**Plasma sphingolipids in Beagle dogs before and after 25 weeks of tetracosactide infusion**

Beagle dogs carried subcutaneous osmotic pumps that delivered tetracosactide, a synthetic ACTH, for 25 weeks. The dose was raised gradually, and the pumps were replaced every four weeks. Tetracosactide drives the adrenal cortex to produce cortisol, so this models long-lasting endogenous glucocorticoid excess. Sphingolipids were measured by targeted tandem mass spectrometry in fasting plasma taken from the same dogs before and at the end of the infusion.

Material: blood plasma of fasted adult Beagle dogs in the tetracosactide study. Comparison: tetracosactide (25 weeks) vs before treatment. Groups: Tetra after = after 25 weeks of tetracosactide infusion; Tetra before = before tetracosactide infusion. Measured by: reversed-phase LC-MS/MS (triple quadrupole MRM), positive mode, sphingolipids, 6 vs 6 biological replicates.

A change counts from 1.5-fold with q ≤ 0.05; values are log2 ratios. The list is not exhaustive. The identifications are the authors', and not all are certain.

Of 62 compounds compared, 2 were higher and 1 lower in “Tetra after” than in “Tetra before”.

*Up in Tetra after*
GlcCer 18:1;O2/18:0: +1.8; Cer 18:1;O2/18:0: +1.7.

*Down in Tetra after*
GM3 18:2;O2/18:0: -1.9.

A few species shifted. Glucosylceramide and ceramide carrying a C18:0 acyl chain rose, while a GM3 ganglioside with a d18:2 base and C18:0 acyl chain fell. The stimulated adrenal also releases other steroids, and the dogs aged by half a year between samplings, so not every difference need come from cortisol alone.